Title: Cupriavidus metallidurans Rmet_4574 (Acyl-CoA dehydrogenase protein)

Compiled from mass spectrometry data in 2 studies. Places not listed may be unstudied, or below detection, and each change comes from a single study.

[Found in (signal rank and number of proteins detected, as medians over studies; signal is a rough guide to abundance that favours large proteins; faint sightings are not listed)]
- cultured cells; #1100 of 1900 (2 studies, 920 to 1300)

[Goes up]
- copper ions (2 days) vs untreated — Cupriavidus metallidurans CH34 cells in mineral water — 5.9x (n=3)
- copper ions (3 days) vs untreated — Cupriavidus metallidurans CH34 cells in mineral water — 4x (n=3)
- copper ions (4 days) vs untreated — Cupriavidus metallidurans CH34 cells in mineral water — 10x (n=3)